== Bos taurus CAPN11, Calcium-activated neutral proteinase 11 ==

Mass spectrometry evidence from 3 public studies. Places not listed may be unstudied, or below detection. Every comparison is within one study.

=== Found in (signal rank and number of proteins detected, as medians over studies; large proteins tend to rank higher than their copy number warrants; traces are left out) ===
sperm — rank 810 of 2100 (2 studies, 170 to 1400)

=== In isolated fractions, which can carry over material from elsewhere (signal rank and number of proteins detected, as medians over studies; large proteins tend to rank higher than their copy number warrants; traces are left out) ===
seminal plasma, extracellular vesicles — rank 180 of 1800 (1 study)

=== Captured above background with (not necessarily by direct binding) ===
anti-alpha4s pull-down vs OX8 control antibody pull-down — immunoprecipitates from bovine testis — 4.7x (n=4)